## Pseudomonas putida asnB (Asparagine synthetase)

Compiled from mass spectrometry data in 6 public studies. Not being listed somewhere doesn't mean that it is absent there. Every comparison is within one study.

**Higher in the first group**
• Pseudomonas putida KT2440 strain HGL0640 cultured in M9 glucose medium | isoprenol vs no isoprenol | quantified only in 0640 isoprenol (n=3)
• Pseudomonas putida KT2440 engineered strain 2595 | 24 h vs 8 h in deepwell plates | 3.2x (n=3)
• Pseudomonas putida KT2440 engineered strain 2595 | 48 h vs 8 h in deepwell plates | 3.1x (n=3)
• Pseudomonas putida KT2440 engineered strain 2595 | 48 h vs 8 h in tubes | 1.7x (n=3)
• Pseudomonas putida KT2440 cells in early exponential growth | 30 mM NaF vs no NaF in PP_3125 deletion | 8.1x (n=3)
• Pseudomonas putida KT2440 cells in early exponential growth | 0.2 mM NaF vs no NaF in crcB deletion | 26x (n=3)
• Pseudomonas putida KT2440 cells | 0.5 uM PQQ vs DMSO, start-phase culture | 1.9x (n=4)

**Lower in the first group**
• engineered Pseudomonas putida KT2440 strain 2162 cells | gacA deletion vs parent strain | 8.2x (n=4)
• Pseudomonas putida KT2440 CRISPRi strains engineered for isoprenol production | CRISPRi PP_0368+PP_0751+PP_0812 vs control strain | 3x (n=3)